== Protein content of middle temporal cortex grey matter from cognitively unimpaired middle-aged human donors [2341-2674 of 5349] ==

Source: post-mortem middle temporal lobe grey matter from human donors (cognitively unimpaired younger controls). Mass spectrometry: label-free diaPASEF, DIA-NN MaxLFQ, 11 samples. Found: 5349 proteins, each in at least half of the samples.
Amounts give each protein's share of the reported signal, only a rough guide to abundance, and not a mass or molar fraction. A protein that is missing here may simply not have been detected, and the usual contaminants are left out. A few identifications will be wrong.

SAFB2 (Scaffold attachment factor B2): 43 ppm, detected in 10 of 11; STAU2 (Double-stranded RNA-binding protein Staufen homolog 2): 43 ppm; HSPA13 (Heat shock 70 kDa protein 13): 43 ppm; SLC25A10 (Isoform of Q9UBX3, Solute carrier family 25 member 10): 43 ppm; ARHGEF11 (Rho guanine nucleotide exchange factor 11): 43 ppm; CAMSAP2 (Calmodulin-regulated spectrin-associated protein 2): 43 ppm; TBC1D10B (TBC1 domain family member 10B): 43 ppm; CAVIN1 (Caveolae-associated protein 1): 42 ppm; DOCK4 (Dedicator of cytokinesis protein 4): 42 ppm; MKKS (Alternative protein MKKS): 42 ppm; INF2 (Inverted formin-2): 42 ppm; PLCG1 (1-phosphatidylinositol 4,5-bisphosphate phosphodiesterase gamma-1): 42 ppm; NCOA7 (Nuclear receptor coactivator 7): 42 ppm; UBAP2L (Ubiquitin-associated protein 2-like): 42 ppm; CRTC1 (CREB-regulated transcription coactivator 1): 42 ppm; ZFYVE21 (Zinc finger FYVE domain-containing protein 21): 42 ppm; REPS1 (RalBP1-associated Eps domain-containing protein 1): 42 ppm; TCP11L1 (T-complex protein 11-like protein 1): 42 ppm; ACP1 (Low molecular weight phosphotyrosine protein phosphatase): 42 ppm; NUP107 (Nuclear pore complex protein Nup107): 42 ppm, detected in 10 of 11; CELF4 (CUGBP Elav-like family member 4): 42 ppm; GABRA3 (Gamma-aminobutyric acid receptor subunit alpha-3): 42 ppm; MPRIP (Isoform of Q6WCQ1, Myosin phosphatase Rho interacting protein): 42 ppm; CHMP2B (Charged multivesicular body protein 2b): 42 ppm; CRTAC1 (Cartilage acidic protein 1): 42 ppm.
ARFGEF1 (Brefeldin A-inhibited guanine nucleotide-exchange protein 1): 42 ppm; ADGRL3 (Isoform of Q9HAR2, Adhesion G protein-coupled receptor L3): 42 ppm; GLYR1 (Cytokine-like nuclear factor N-PAC): 42 ppm; CEP170 (Centrosomal protein of 170 kDa): 42 ppm; WDR48 (WD repeat-containing protein 48): 42 ppm; GAPVD1 (GTPase-activating protein and VPS9 domain-containing protein 1): 42 ppm; MECR (Enoyl-[acyl-carrier-protein] reductase, mitochondrial): 42 ppm; SHC3 (SHC-transforming protein 3): 42 ppm; SSR4 (Translocon-associated protein subunit delta): 42 ppm; OSBPL2 (Oxysterol-binding protein-related protein 2): 42 ppm; CLVS1 (Clavesin-1): 42 ppm; COPG2 (Coatomer subunit gamma-2): 42 ppm; PIK3C2A (Phosphatidylinositol 4-phosphate 3-kinase C2 domain-containing subunit alpha): 42 ppm; IPO9 (Importin-9): 42 ppm; RHBDD2 (Rhomboid domain-containing protein 2): 42 ppm; SLC25A18 (Mitochondrial glutamate carrier 2): 42 ppm; UBE2Z (Ubiquitin-conjugating enzyme E2 Z): 42 ppm; NEO1 (Neogenin): 42 ppm; ARPIN (Arpin): 42 ppm; TGFBRAP1 (Transforming growth factor-beta receptor-associated protein 1): 42 ppm; KYAT1 (Kynurenine--oxoglutarate transaminase 1): 42 ppm; NTPCR (Cancer-related nucleoside-triphosphatase): 42 ppm; RBBP4 (Histone-binding protein RBBP4): 42 ppm; ITIH4 (Inter-alpha-trypsin inhibitor heavy chain H4): 41 ppm; RSU1 (Ras suppressor protein 1): 41 ppm.
DAD1 (Dolichyl-diphosphooligosaccharide--protein glycosyltransferase subunit DAD1): 41 ppm; AMDHD2 (N-acetylglucosamine-6-phosphate deacetylase): 41 ppm; PTPRN (Receptor-type tyrosine-protein phosphatase-like N): 41 ppm; LRRC7 (Leucine-rich repeat-containing protein 7): 41 ppm; YARS2 (Tyrosine--tRNA ligase, mitochondrial): 41 ppm; CTSB (Cathepsin B): 41 ppm; PNPT1 (Polyribonucleotide nucleotidyltransferase 1, mitochondrial): 41 ppm; C1orf198 (Uncharacterized protein C1orf198): 41 ppm; STAT5B (Signal transducer and activator of transcription 5B): 41 ppm; INPP1 (Inositol polyphosphate 1-phosphatase): 41 ppm; ATG5 (Autophagy protein 5): 41 ppm; ADCYAP1R1 (Pituitary adenylate cyclase-activating polypeptide type I receptor): 41 ppm; FMN2 (Formin-2): 41 ppm; ADAM11 (Disintegrin and metalloproteinase domain-containing protein 11): 41 ppm; AJM1 (Apical junction component 1 homolog): 41 ppm; SLC7A8 (Large neutral amino acids transporter small subunit 2): 41 ppm; EFNB2 (Ephrin-B2): 41 ppm; MRPS23 (Small ribosomal subunit protein mS23): 41 ppm; REEP2 (Receptor expression-enhancing protein 2): 41 ppm; VCPIP1 (Deubiquitinating protein VCPIP1): 41 ppm; TRIQK (Triple QxxK/R motif-containing protein): 41 ppm; ACSBG1 (Long-chain-fatty-acid--CoA ligase ACSBG1): 41 ppm; EIF4A3 (Eukaryotic initiation factor 4A-III): 41 ppm; PSMD10 (26S proteasome non-ATPase regulatory subunit 10): 41 ppm; MYO6 (Unconventional myosin-VI): 41 ppm.
F8A1 (40-kDa huntingtin-associated protein): 41 ppm; HECW2 (E3 ubiquitin-protein ligase HECW2): 41 ppm; TPR (Nucleoprotein TPR): 41 ppm; SCFD1 (Sec1 family domain-containing protein 1): 40 ppm; CCDC177 (Coiled-coil domain-containing protein 177): 40 ppm; RAB11FIP5 (Isoform of Q9BXF6, RAB11 family interacting protein 5): 40 ppm; OSBPL8 (Oxysterol-binding protein-related protein 8): 40 ppm; SHANK2 (SH3 and multiple ankyrin repeat domains protein 2): 40 ppm; PLGRKT (Plasminogen receptor (KT)): 40 ppm; SRPK2 (Isoform of P78362, SRSF protein kinase 2): 40 ppm; MOGS (Mannosyl-oligosaccharide glucosidase): 40 ppm; MOB2 (MOB kinase activator 2): 40 ppm; NT5C2 (Cytosolic purine 5'-nucleotidase): 40 ppm; DCUN1D1 (DCN1-like protein 1): 40 ppm; ICA1 (Islet cell autoantigen 1): 40 ppm; WDR17 (WD repeat-containing protein 17): 40 ppm; NAA15 (N-alpha-acetyltransferase 15, NatA auxiliary subunit): 40 ppm; ABCD3 (ATP-binding cassette sub-family D member 3): 40 ppm; PSMD9 (26S proteasome non-ATPase regulatory subunit 9): 40 ppm; PLAA (Phospholipase A-2-activating protein): 40 ppm; SNX15 (Sorting nexin-15): 40 ppm; EIF2B3 (Translation initiation factor eIF2B subunit gamma): 40 ppm; MTX1 (Metaxin-1): 40 ppm; YME1L1 (ATP-dependent zinc metalloprotease YME1L1): 40 ppm; SMARCD1 (SWI/SNF-related matrix-associated actin-dependent regulator of chromatin subfamily D member 1): 40 ppm.
DAG1 (Dystroglycan 1): 40 ppm; AKT3 (RAC-gamma serine/threonine-protein kinase): 40 ppm; STRIP1 (Striatin-interacting protein 1): 40 ppm; P2RY12 (P2Y purinoceptor 12): 40 ppm; SLC25A13 (Electrogenic aspartate/glutamate antiporter SLC25A13, mitochondrial): 40 ppm; TBC1D4 (TBC1 domain family member 4): 40 ppm; GCLM (Glutamate--cysteine ligase regulatory subunit): 40 ppm; ALAD (Delta-aminolevulinic acid dehydratase): 40 ppm; PLSCR4 (Phospholipid scramblase 4): 40 ppm; ADAR (Double-stranded RNA-specific adenosine deaminase): 40 ppm; VPS4B (Vacuolar protein sorting-associated protein 4B): 40 ppm; HIBADH (3-hydroxyisobutyrate dehydrogenase, mitochondrial): 40 ppm; NRGN (Neurogranin): 40 ppm; KIFBP (KIF-binding protein): 40 ppm; GFM1 (Elongation factor G, mitochondrial): 40 ppm; CPNE4 (Copine-4): 40 ppm; DMAC2L (ATP synthase subunit s, mitochondrial): 40 ppm; MEGF8 (Multiple epidermal growth factor-like domains protein 8): 40 ppm; HSD17B8 ((3R)-3-hydroxyacyl-CoA dehydrogenase): 40 ppm; PHPT1 (14 kDa phosphohistidine phosphatase): 39 ppm; CCDC127 (Coiled-coil domain-containing protein 127): 39 ppm; GFRA2 (GDNF family receptor alpha-2): 39 ppm; UNC119B (Protein unc-119 homolog B): 39 ppm; HERC4 (Probable E3 ubiquitin-protein ligase HERC4): 39 ppm; PARVA (Alpha-parvin): 39 ppm.
HECW1 (E3 ubiquitin-protein ligase HECW1): 39 ppm; GET1-SH3BGR (GET1-SH3BGR readthrough, Guided entry of tail-anchored proteins factor 1): 39 ppm; PRKAA2 (5'-AMP-activated protein kinase catalytic subunit alpha-2): 39 ppm; TBCE (Tubulin-specific chaperone E): 39 ppm; SORD (Sorbitol dehydrogenase): 39 ppm; UBXN1 (UBX domain-containing protein 1): 39 ppm; SLC25A14 (Brain mitochondrial carrier protein 1): 39 ppm; GYS1 (Glycogen [starch] synthase, muscle): 39 ppm; CXADR (Coxsackievirus and adenovirus receptor): 39 ppm; DOCK3 (Dedicator of cytokinesis protein 3): 39 ppm; FGFR3 (Fibroblast growth factor receptor 3): 39 ppm; HDLBP (Vigilin): 39 ppm; GPR37 (Prosaposin receptor GPR37): 39 ppm, detected in 9 of 11; VPS28 (Vacuolar protein sorting-associated protein 28 homolog): 39 ppm; REEP6 (Receptor expression-enhancing protein 6): 39 ppm; SMPD3 (Sphingomyelin phosphodiesterase 3): 39 ppm; ASMTL (Probable bifunctional dTTP/UTP pyrophosphatase/methyltransferase protein): 39 ppm; TAMM41 (Phosphatidate cytidylyltransferase, mitochondrial): 39 ppm; FLII (Protein flightless-1 homolog): 39 ppm; SF3A1 (Splicing factor 3A subunit 1): 39 ppm; ISCA1 (Iron-sulfur cluster assembly 1 homolog, mitochondrial): 39 ppm; ARVCF (Splicing regulator ARVCF): 39 ppm; HP (Haptoglobin): 39 ppm; XPOT (Exportin-T): 39 ppm; PDCD6 (Programmed cell death protein 6): 39 ppm.
VPS50 (Syndetin): 39 ppm; ASTN1 (Astrotactin-1): 39 ppm; CDK18 (Cyclin-dependent kinase 18): 39 ppm; UBE2V2 (Ubiquitin-conjugating enzyme E2 variant 2): 39 ppm; TGM2 (Protein-glutamine gamma-glutamyltransferase 2): 39 ppm; SRP72 (Signal recognition particle subunit SRP72): 39 ppm; MLYCD (Malonyl-CoA decarboxylase, mitochondrial): 39 ppm; BPNT1 (3'(2'),5'-bisphosphate nucleotidase 1): 39 ppm; ANP32B (Acidic leucine-rich nuclear phosphoprotein 32 family member B): 39 ppm; NDUFAF7 (Protein arginine methyltransferase NDUFAF7, mitochondrial): 39 ppm; COQ10B (Coenzyme Q-binding protein COQ10 homolog B, mitochondrial): 38 ppm; ACOX1 (Peroxisomal acyl-coenzyme A oxidase 1): 38 ppm; MTIF2 (Translation initiation factor IF-2, mitochondrial): 38 ppm; RPN2 (Dolichyl-diphosphooligosaccharide--protein glycosyltransferase subunit 2): 38 ppm; SRP9 (Signal recognition particle 9 kDa protein): 38 ppm; TBK1 (Serine/threonine-protein kinase TBK1): 38 ppm; DDHD2 (Triacylglycerol hydrolase DDHD2): 38 ppm; ARHGAP21 (Rho GTPase-activating protein 21): 38 ppm; RHOT2 (Mitochondrial Rho GTPase 2): 38 ppm; TSC22D2 (TSC22 domain family protein 2): 38 ppm; NAP1L5 (Nucleosome assembly protein 1-like 5): 38 ppm; WDR82 (WD repeat-containing protein 82): 38 ppm; SCYL2 (SCY1-like protein 2): 38 ppm; MTOR (Serine/threonine-protein kinase mTOR): 38 ppm; LDAH (Lipid droplet-associated hydrolase): 38 ppm.
TFRC (Transferrin receptor protein 1): 38 ppm; MYL3 (Myosin light chain 3): 38 ppm; AGT (Angiotensinogen): 38 ppm; KPNA1 (Importin subunit alpha-5): 38 ppm; MIEN1 (Migration and invasion enhancer 1): 38 ppm; PREX1 (Phosphatidylinositol 3,4,5-trisphosphate-dependent Rac exchanger 1 protein): 38 ppm; NCOR1 (Nuclear receptor corepressor 1): 38 ppm, detected in 10 of 11; PCSK1 (Neuroendocrine convertase 1): 38 ppm; VAMP7 (Vesicle-associated membrane protein 7): 38 ppm; PPM1E (Protein phosphatase 1E): 38 ppm; FAM120C (Constitutive coactivator of PPAR-gamma-like protein 2): 38 ppm; COMMD2 (COMM domain-containing protein 2): 38 ppm; PEX14 (Peroxisomal membrane protein PEX14): 38 ppm; SRP54 (Signal recognition particle subunit SRP54): 38 ppm; PPP1R9A (Neurabin-1): 38 ppm; SEC24B (Protein transport protein Sec24B): 38 ppm; WDFY1 (WD repeat and FYVE domain-containing protein 1): 38 ppm; PGBD5 (PiggyBac transposable element-derived protein 5): 38 ppm; NPTX2 (Neuronal pentraxin-2): 38 ppm; RPS27 (Small ribosomal subunit protein eS27): 38 ppm; PNPLA8 (Calcium-independent phospholipase A2-gamma): 38 ppm; ERGIC1 (Endoplasmic reticulum-Golgi intermediate compartment protein 1): 38 ppm; TMX2 (Thioredoxin-related transmembrane protein 2): 38 ppm; PITPNM3 (Membrane-associated phosphatidylinositol transfer protein 3): 38 ppm; LYPLA2 (Acyl-protein thioesterase 2): 38 ppm.
LRRC4B (Leucine-rich repeat-containing protein 4B): 38 ppm; PPP6R2 (Serine/threonine-protein phosphatase 6 regulatory subunit 2): 38 ppm; CPT1C (Palmitoyl thioesterase CPT1C): 38 ppm; ANXA1 (Annexin A1): 38 ppm; CLCN3 (H(+)/Cl(-) exchange transporter 3): 38 ppm; RPL21 (Large ribosomal subunit protein eL21): 37 ppm; GATD1 (Glutamine amidotransferase-like class 1 domain-containing protein 1): 37 ppm; OSTF1 (Osteoclast-stimulating factor 1): 37 ppm; APOB (Apolipoprotein B-100): 37 ppm; SLC15A2 (Solute carrier family 15 member 2): 37 ppm; GNB1L (Guanine nucleotide-binding protein subunit beta-like protein 1): 37 ppm, detected in 9 of 11; PLIN3 (Perilipin-3): 37 ppm; RLBP1 (Retinaldehyde-binding protein 1): 37 ppm; WDR77 (Methylosome protein WDR77): 37 ppm; MAP2K6 (Dual specificity mitogen-activated protein kinase kinase 6): 37 ppm; TMEM177 (Transmembrane protein 177): 37 ppm; MYL6B (Myosin light chain 6B): 37 ppm; CIRBP (Cold-inducible RNA-binding protein): 37 ppm; VPS33A (Vacuolar protein sorting-associated protein 33A): 37 ppm; PPID (Peptidyl-prolyl cis-trans isomerase D): 37 ppm; PRPF6 (Pre-mRNA-processing factor 6): 37 ppm; GRIA4 (Glutamate receptor 4): 37 ppm; NEK7 (Serine/threonine-protein kinase Nek7): 37 ppm; GGA1 (ADP-ribosylation factor-binding protein GGA1): 37 ppm; ACBD5 (Acyl-CoA-binding domain-containing protein 5): 37 ppm.
PRPSAP1 (Phosphoribosyl pyrophosphate synthase-associated protein 1): 37 ppm; PAIP1 (Polyadenylate-binding protein-interacting protein 1): 37 ppm; SH3KBP1 (Isoform of Q96B97, SH3 domain containing kinase binding protein 1): 37 ppm; COL4A1 (Collagen alpha-1(IV) chain): 37 ppm, detected in 10 of 11; SMCR8 (Guanine nucleotide exchange protein SMCR8): 37 ppm; LAP3 (Cytosol aminopeptidase): 37 ppm; CCDC90B (Coiled-coil domain-containing protein 90B, mitochondrial): 37 ppm; UFD1 (Ubiquitin recognition factor in ER-associated degradation protein 1): 37 ppm; ATG2B (Autophagy-related protein 2 homolog B): 37 ppm; GART (Trifunctional purine biosynthetic protein adenosine-3): 37 ppm; POLDIP2 (Polymerase delta-interacting protein 2): 37 ppm; CSNK1E (Casein kinase I isoform epsilon): 37 ppm; SART3 (Spliceosome associated factor 3, U4/U6 recycling protein): 37 ppm; PTPN5 (Tyrosine-protein phosphatase non-receptor type 5): 37 ppm; NRXN2 (Neurexin-2): 37 ppm; CDH10 (Cadherin-10): 37 ppm; MESD (LRP chaperone MESD): 37 ppm, detected in 9 of 11; PITPNC1 (Cytoplasmic phosphatidylinositol transfer protein 1): 37 ppm; VPS25 (Vacuolar protein-sorting-associated protein 25): 37 ppm; BAX (Apoptosis regulator BAX): 36 ppm; S1PR1 (Sphingosine 1-phosphate receptor 1): 36 ppm; DENND10 (DENN domain-containing protein 10): 36 ppm; GMPS (GMP synthase [glutamine-hydrolyzing]): 36 ppm; TBC1D15 (TBC1 domain family member 15): 36 ppm; SMYD5 (Protein-lysine N-trimethyltransferase SMYD5): 36 ppm.
ARMC8 (Armadillo repeat-containing protein 8): 36 ppm; FAM98A (Protein FAM98A): 36 ppm; LMNB1 (Lamin-B1): 36 ppm; RPA1 (Replication protein A 70 kDa DNA-binding subunit): 36 ppm; PRUNE1 (Exopolyphosphatase PRUNE1): 36 ppm; SLC27A1 (Long-chain fatty acid transport protein 1): 36 ppm; CBX3 (Chromobox protein homolog 3): 36 ppm; KCTD21 (BTB/POZ domain-containing protein KCTD21): 36 ppm; UBR3 (E3 ubiquitin-protein ligase UBR3): 36 ppm; ERH (Enhancer of rudimentary homolog): 36 ppm, detected in 9 of 11; PSIP1 (PC4 and SFRS1-interacting protein): 36 ppm; CAST (Calpastatin): 36 ppm; SRP68 (Signal recognition particle subunit SRP68): 36 ppm; SNX32 (Sorting nexin-32): 36 ppm; CYP46A1 (Cholesterol 24-hydroxylase): 36 ppm; ERC1 (Isoform of Q8IUD2, ELKS/RAB6-interacting/CAST family member 1): 36 ppm; SNRPA1 (U2 small nuclear ribonucleoprotein A'): 36 ppm; GPNMB (Isoform of Q14956, Glycoprotein nmb): 36 ppm; RABGGTB (Geranylgeranyl transferase type-2 subunit beta): 36 ppm; IAH1 (Isoamyl acetate-hydrolyzing esterase 1 homolog): 36 ppm; NADK2 (NAD kinase 2, mitochondrial): 36 ppm; KHDRBS3 (Isoform of O75525, KH RNA binding domain containing, signal transduction associated 3): 36 ppm; DOCK9 (Isoform of Q9BZ29, Dedicator of cytokinesis 9): 36 ppm; OSBPL10 (Oxysterol-binding protein-related protein 10): 36 ppm; BABAM2 (BRISC and BRCA1-A complex member 2): 36 ppm.
TAOK1 (Serine/threonine-protein kinase TAO1): 36 ppm; WDR41 (WD repeat-containing protein 41): 36 ppm; AP1S2 (Isoform of P56377, AP complex subunit sigma): 36 ppm; CHORDC1 (Cysteine and histidine-rich domain-containing protein 1): 36 ppm; GABRB3 (Gamma-aminobutyric acid receptor subunit beta-3): 36 ppm; TIMM29 (Mitochondrial import inner membrane translocase subunit Tim29): 36 ppm; PLCL1 (Inactive phospholipase C-like protein 1): 36 ppm; LSM8 (U6 snRNA-associated Sm-like protein LSm8): 36 ppm, detected in 10 of 11; SSRP1 (FACT complex subunit SSRP1): 36 ppm; ATL3 (Atlastin-3): 36 ppm; ECI1 (Enoyl-CoA delta isomerase 1, mitochondrial): 36 ppm; ZFYVE1 (Zinc finger FYVE domain-containing protein 1): 36 ppm; BTN2A1 (Butyrophilin subfamily 2 member A1): 36 ppm; M6PR (Cation-dependent mannose-6-phosphate receptor): 36 ppm; PPP2R2D (Serine/threonine-protein phosphatase 2A 55 kDa regulatory subunit B delta isoform): 36 ppm; MTMR9 (Myotubularin-related protein 9): 35 ppm; SLC7A11 (Cystine/glutamate transporter): 35 ppm; BTBD8 (BTB/POZ domain-containing protein 8): 35 ppm; WASHC5 (WASH complex subunit 5): 35 ppm; FUBP3 (Far upstream element-binding protein 3): 35 ppm; MRPL22 (Large ribosomal subunit protein uL22m): 35 ppm; SUGP2 (SURP and G-patch domain-containing protein 2): 35 ppm; COX6B1 (Cytochrome c oxidase subunit 6B1): 35 ppm; TM9SF2 (Transmembrane 9 superfamily member 2): 35 ppm; GRM1 (Metabotropic glutamate receptor 1): 35 ppm.
HBS1L (HBS1-like protein): 35 ppm; RAB31 (Ras-related protein Rab-31): 35 ppm; ASPH (Aspartyl/asparaginyl beta-hydroxylase): 35 ppm; AFDN (Afadin): 35 ppm; ADSS2 (Adenylosuccinate synthetase isozyme 2): 35 ppm; RALGAPB (Ral GTPase-activating protein subunit beta): 35 ppm; TRIM46 (Tripartite motif-containing protein 46): 35 ppm; SEC62 (Translocation protein SEC62): 35 ppm; SAMHD1 (Deoxynucleoside triphosphate triphosphohydrolase SAMHD1): 35 ppm; SPCS3 (Signal peptidase complex subunit 3): 35 ppm; ACSL1 (Long-chain-fatty-acid--CoA ligase 1): 35 ppm; SPECC1 (Cytospin-B): 35 ppm; TM9SF4 (Transmembrane 9 superfamily member 4): 35 ppm, detected in 8 of 11; RGS7BP (Regulator of G-protein signaling 7-binding protein): 35 ppm; TWF1 (Twinfilin-1): 35 ppm; TBC1D13 (TBC1 domain family member 13): 35 ppm; NISCH (Nischarin): 35 ppm; RFK (Riboflavin kinase): 35 ppm; GALC (Galactocerebrosidase): 35 ppm; EIF4E (Eukaryotic translation initiation factor 4E): 35 ppm; MRPS22 (Small ribosomal subunit protein mS22): 35 ppm; PTPRN2 (Receptor-type tyrosine-protein phosphatase N2): 35 ppm; FAF1 (FAS-associated factor 1): 35 ppm; SLC2A13 (Proton myo-inositol cotransporter): 35 ppm; CNR1 (Cannabinoid receptor 1): 35 ppm.
MTSS2 (Protein MTSS 2): 35 ppm; ITFG1 (T-cell immunomodulatory protein): 35 ppm; MRPL1 (Large ribosomal subunit protein uL1m): 35 ppm; ARHGAP32 (Rho GTPase-activating protein 32): 35 ppm; TRAPPC4 (Trafficking protein particle complex subunit 4): 35 ppm; DERL1 (Derlin-1): 35 ppm; SNRNP70 (U1 small nuclear ribonucleoprotein 70 kDa): 35 ppm; NUCB1 (Nucleobindin-1): 35 ppm; PPP1R12A (Protein phosphatase 1 regulatory subunit 12A): 35 ppm.